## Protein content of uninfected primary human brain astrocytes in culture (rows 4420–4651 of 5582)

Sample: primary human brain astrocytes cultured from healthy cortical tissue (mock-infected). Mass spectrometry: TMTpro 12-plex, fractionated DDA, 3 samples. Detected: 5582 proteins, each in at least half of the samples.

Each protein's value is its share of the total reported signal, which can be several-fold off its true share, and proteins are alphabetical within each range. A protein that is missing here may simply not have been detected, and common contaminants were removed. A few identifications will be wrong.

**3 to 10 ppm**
ABHD17B
ABHD4
ABI2
ADAMTS12
ADGRL4
AFF4
AHCYL2
ALKBH5
ANAPC2
ANAPC7
ANXA8L1
APBB1
APCDD1L
APOBEC3C
APTX
ARFGEF2
ARHGAP29
ARHGEF6
ARID1B
ARMC9
ATE1
ATF7IP
ATG16L1
ATP11A
BACC1
BANF1
BICD1
BID
BMI1
BRMS1L
BST2
BUD31
CAMSAP1
CBR3
CDIP1
CDKAL1
CERT1
CHPT1
CIAO2B
CLGN
CNOT11
COIL
COL3A1
COLGALT2
COMMD8
CPM
CPVL
CRTAC1
CRYZL1
CXXC1
CYB5D2
DDX19A
DENND4C
DGAT1
DHX38
DHX40
DIP2A
DIP2C
DNAJC14
DOK1
DPM3
DPY19L1
DRAM2
DVL2
DVL3
EAF1
ELMO1
ELP1
EVI5
FAR1
FBH1
FBXO38
FRMD8
FXN
GATAD2A
GBP7
GDF15
GEMIN8
GK
GLB1L
GPM6B
GTF2B
GTF2H3
H2BC1
HLA-DQB1
HPF1
HS1BP3
HSD17B7
HSP90B2P
IGBP1
IMPDH1
INTS14
ITFG1
JMJD6
JUNB
KANK1
KCT2
KLC4
LHPP
LRCH3
LRP12
LRRC1
LRRC8D
LSAMP
LYPLAL1
LZIC
MAFF
MAP3K20
MAP4K5
MDC1
MED14
MED20
MEGF8
METTL1
METTL9
MITD1
MRPS21
MT-ND2
MTSS2
MYL6B
MYO5B
NAV1
NCAPG
NCDN
NDUFAF5
NECAP1
NEK6
NOL4L
NRBP2
NSRP1
NUMBL
OFD1
OGFOD1
OSGEP
P4HTM
PACSIN1
PAXX
PCDHGC3
PEX12
PHC2
PHF23
PIP4K2B
PIP4P1
PKN1
PNPLA8
POLD1
POLR1D
POP7
PPIP5K2
PPP3CB
PRKAB2
PRKCD
PTPRG
PTPRS
PTX3
RAB6C
RABGGTA
RBM15B
RCOR3
REEP2
RNF2
RPAP3
RPE
RRAD
RRM2
SAA2
SAP30
SARM1
SELENOM
SEPHS2
SFXN4
SHARPIN
SHROOM3
SLC1A4
SLC25A15
SLC25A25
SLC38A9
SLC9A1
SLU7
SMYD5
SPAG7
SRP19
ST7
STC2
STS
STX3
STX6
SURF6
SYS1
TACSTD2
TAF7
TAOK2
TDRKH
TFCP2
THUMPD3
TIMP2
TLK2
TMEM222
TMEM62
TNPO2
TP53BP2
TPD52
TPD52L1
TRAPPC10
TRAPPC6B
TRIM16
TRIM2
TRMT61A
TSC22D2
TSPAN4
TTL
TXNDC9
UACA
UNC119B
UNC13B
USP15
USP46
USP54
VCPIP1
VEZF1
VPS33B
VPS53
VRK2
WDR41
WDR47
WDR6
YIPF3
ZBTB20
ZC2HC1A
ZMYM4
ZNF362
ZPR1